Danio rerio b2m, Beta-2-microglobulin

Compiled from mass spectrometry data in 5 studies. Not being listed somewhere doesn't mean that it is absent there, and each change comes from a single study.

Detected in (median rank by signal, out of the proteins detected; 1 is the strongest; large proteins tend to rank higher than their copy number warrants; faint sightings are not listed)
- atrium — #1400 of 5300 (1 study)
- ventricle — #1400 of 5000 (1 study)
- liver — #1600 of 5200 (1 study)
- eye — #1300 of 2700 (1 study)
- sperm — #2000 of 4700 (1 study)
- PAC2 cells — #3700 of 6400 (1 study)